# PRICKLE2 – 26S proteasome non-ATPase regulatory subunit 6 in Canis lupus

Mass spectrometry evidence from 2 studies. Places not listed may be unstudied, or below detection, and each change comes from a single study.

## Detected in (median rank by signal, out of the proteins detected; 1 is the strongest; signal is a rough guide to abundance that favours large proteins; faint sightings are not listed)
• MDCK cells (Canis lupus familiaris with Influenza A virus) | rank 420 of 1300 (1 study)
• SI-6 cells (Canis lupus familiaris with Influenza A virus) | rank 430 of 1300 (1 study)
• mammary tumor | rank 900 of 2000 (1 study)